Title: Rattus norvegicus Cytochrome P450 4F4 (Cyp4f4)

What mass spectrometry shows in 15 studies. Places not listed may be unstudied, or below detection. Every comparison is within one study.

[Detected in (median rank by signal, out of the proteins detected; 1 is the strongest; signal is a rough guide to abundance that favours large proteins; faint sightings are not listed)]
- liver; no. 1000 of 3300 (12 studies, middle half 670 to 1400)
- primary hepatocytes; no. 1200 of 2200 (1 study)
- testis; no. 1900 of 2800 (1 study)

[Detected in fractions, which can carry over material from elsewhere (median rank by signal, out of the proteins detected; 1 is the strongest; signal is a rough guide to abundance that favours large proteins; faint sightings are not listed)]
- liver, microsomes; no. 510 of 5400 (1 study)

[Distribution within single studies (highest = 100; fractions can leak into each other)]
- liver 100, testis 16

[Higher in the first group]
- 3 days of differentiation vs undifferentiated myoblasts [membrane-enriched fraction of rat L6 myoblast cell line differentiated into myotubes]: 4.4-fold (n=3)
- 7-day myotubes vs undifferentiated myoblasts [membrane-enriched fraction of rat L6 myoblast cell line differentiated into myotubes]: 15-fold (n=3)

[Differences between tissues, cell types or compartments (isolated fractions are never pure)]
- testis vs liver, both fresh frozen [Rattus norvegicus]: 2.5-fold lower (n=4)